# Saccharomyces cerevisiae Cold tolerance protein 1 (CTO1)

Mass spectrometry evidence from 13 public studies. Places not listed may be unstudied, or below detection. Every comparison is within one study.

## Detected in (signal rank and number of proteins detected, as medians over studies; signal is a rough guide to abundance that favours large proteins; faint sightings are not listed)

cultured cells	#2300 of 3700 (11 studies, middle half 1300 to 2600)

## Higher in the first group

Saccharomyces cerevisiae cells; UPF3 deletion vs wild type: 1.7x (n=4)

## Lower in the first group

Saccharomyces cerevisiae W303-derived yeast cells; atg13 pho81 double deletion vs wild type, both under nitrogen starvation: 1.6x (n=3)